## EIF5 (Eukaryotic translation initiation factor 5), Felis catus

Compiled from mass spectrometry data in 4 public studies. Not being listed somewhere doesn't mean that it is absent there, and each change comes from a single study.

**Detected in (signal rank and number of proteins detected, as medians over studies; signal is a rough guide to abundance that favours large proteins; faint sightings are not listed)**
* brain  rank 510 of 1300 (1 study)
* renal medulla  rank 1000 of 2400 (1 study)
* renal cortex  rank 1100 of 2600 (1 study)
* oocytes  rank 1300 of 3200 (1 study)
* skeletal muscle  rank 1100 of 2100 (1 study)